# Mus musculus Acp3 – Prostatic acid phosphatase [Q8CE08]

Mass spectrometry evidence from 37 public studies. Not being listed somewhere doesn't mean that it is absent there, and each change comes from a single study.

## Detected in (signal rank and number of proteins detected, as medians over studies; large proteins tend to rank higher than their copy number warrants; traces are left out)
- saliva [#780 of 2700 (1 study)]
- skin [#1300 of 5400 (2 studies, 1200 to 1400)]
- dorsal root ganglion [#1800 of 7900 (3 studies, 1700 to 1900)]
- lacrimal gland [#890 of 1500 (1 study)]
- paw skin [#2000 of 6900 (2 studies, 1700 to 2200)]
- monocytic MDSCs [#1100 of 1900 (1 study)]
- Hoxb8-derived neutrophils [#1700 of 3900 (1 study)]
- cortical thymic epithelial cells [#1700 of 2900 (1 study)]
- submandibular gland [#2200 of 3900 (1 study)]
- podocytes [#2100 of 3500 (1 study)]
- colon epithelium (Mus musculus with Citrobacter rodentium) [#2900 of 6300 (1 study)]
- sublingual gland [#2300 of 3900 (1 study)]
- sciatic nerve [#3500 of 6400 (3 studies, 2000 to 4300)]
- glomeruli [#4300 of 9700 (1 study)]
- bone marrow neutrophils [#2900 of 4200 (1 study)]
- jejunum [#4000 of 7600 (2 studies, 2300 to 5700)]
- γδT17 cells [#3500 of 6100 (1 study)]
- colon epithelial cells [#4000 of 7300 (2 studies, 3900 to 4200)]
- kidney glomerulus [#5000 of 8800 (1 study)]
- spinal cord [#4500 of 6900 (1 study)]
- distal colon [#4200 of 6000 (1 study)]
- intestine [#4900 of 7800 (2 studies, 4500 to 5200)]
- colon [#6100 of 9400 (2 studies, 5600 to 6600)]

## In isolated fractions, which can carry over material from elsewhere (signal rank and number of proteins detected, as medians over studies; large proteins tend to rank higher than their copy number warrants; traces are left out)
- keratinocytes, culture medium [#24 of 330 (1 study)]

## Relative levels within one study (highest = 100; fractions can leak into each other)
- dorsal root ganglion 100, paw skin 91, sciatic nerve 33, dorsal spinal cord 31
- fractions of 4T1 cells: 2800 g pellet 100, motile vesicles 85, small extracellular vesicles 84, large extracellular vesicles 48, down to blebbisomes 46

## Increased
- mTOR inhibitor (5 days) vs normal E4.5 — single pre-implantation mouse embryos — 2.2× (n=4)
- wild-type C. rodentium-attached cells (6 dpi) vs uninfected — EpCAM+ colonic epithelial cells sorted from distal colon of C57BL/6 mice — 2× (n=3)
- CRM12 C. rodentium-attached cells (6 dpi) vs uninfected — EpCAM+ colonic epithelial cells sorted from distal colon of C57BL/6 mice — 2.1× (n=3)
- differentiated enterocyte-like state (Wnt inhibition with IWP-2) vs crypt-like state (Wnt stimulation with CHIR99021) — mini-gut organoids grown from mouse Lgr5+ intestinal stem cells in Matrigel — 2× (n=3)
- differentiated (Wnt inhibition, IWP-2) vs crypt-like (Wnt stimulation, CHIR99021) — mini-gut organoids grown in Matrigel from mouse Lgr5+ intestinal stem cells — 1.6× (n=3)
- anti-THSD7A IgG vs control IgG, in wild-type mice — isolated glomeruli of mice — 2.1× (n=7)
- day 21 vs day 7 of osteogenic differentiation — matrix vesicles isolated from extracellular matrix of MC3T3-E1 mouse osteoblast cultures — 11× (n=3)

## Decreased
- L-carnitine vs none, both under mTOR inhibitor for 5 days — single pre-implantation mouse embryos — 3.7× (n=4)
- FOXO inhibitor vs none, both under mTOR inhibitor for 2 days — single pre-implantation mouse embryos — 3.9× (n=5)
- FOXO inhibitor vs none, both under mTOR inhibitor for 5 days — single pre-implantation mouse embryos — 4.9× (n=4)
- methyl beta-cyclodextrin (24 h) vs vehicle — membrane fraction of bone marrow cells from INR leukemic mice cultured ex vivo — 2.3× (n=3)
- C. rodentium-attached vs non-attached cells, wild-type infection at 6 dpi — EpCAM+ colonic epithelial cells sorted from distal colon of C57BL/6 mice — 1.4× (n=3)
- C. rodentium-attached vs non-attached cells, CRM12 infection at 6 dpi — EpCAM+ colonic epithelial cells sorted from distal colon of C57BL/6 mice — 1.5× (n=3)
- Usp30 knockout vs wild type, both restimulated with anti-CD3 for 4.5 h — in vitro activated cytotoxic T lymphocytes from mouse, maintained in IL-2 — 1.8× (n=4)
- spared nerve injury vs sham surgery, 7 days after — sciatic nerve of 4-week-old male mice — 1.6× (n=6)
- spared nerve injury vs sham surgery, 14 days after — sciatic nerve of 4-week-old male mice — 1.8× (n=6)

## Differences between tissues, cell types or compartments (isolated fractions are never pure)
- MoVes vs large EVs — extracellular vesicles from mouse 4T1 breast cancer cells — 1.5× higher (n=3)
- dorsal spinal cord vs dorsal root ganglia — Mus musculus — 3.2× lower (n=6)